# Staphylococcus aureus SAOUHSC_01594 (Aldo_ket_red domain-containing protein)

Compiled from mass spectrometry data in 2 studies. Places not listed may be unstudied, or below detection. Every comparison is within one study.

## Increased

* Staphylococcus aureus NCTC 8325 cultures in exponential growth phase | 3.13 µM I16 vs DMSO, exponential phase | 1.6-fold (n=3)
* Staphylococcus aureus NCTC 8325 cultures in stationary growth phase | 3.13 µM I16 vs DMSO, stationary phase | 1.9-fold (n=3)

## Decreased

* Staphylococcus aureus USA300 JE2 strains grown in Mueller-Hinton broth | monensin-resistant mutant 2 vs susceptible parent strain | 1.4-fold (n=2)
* Staphylococcus aureus USA300 JE2 strains grown in Mueller-Hinton broth | monensin-resistant mutant 3 vs susceptible parent strain | 1.5-fold (n=2)